== TBC1D17 – TBC1 domain family member 17 in Bos taurus [A0A3Q1LT00] ==

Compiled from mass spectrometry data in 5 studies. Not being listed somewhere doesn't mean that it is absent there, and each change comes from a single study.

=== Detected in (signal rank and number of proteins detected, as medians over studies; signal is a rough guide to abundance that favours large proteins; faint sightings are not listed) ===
• granulosa cells  #1300 of 4100 (1 study)
• kidney  #1900 of 5200 (1 study)
• submandibular gland  #2100 of 3100 (1 study)
• arcuate nucleus  #2700 of 4300 (1 study)
• testis  #3100 of 4400 (1 study)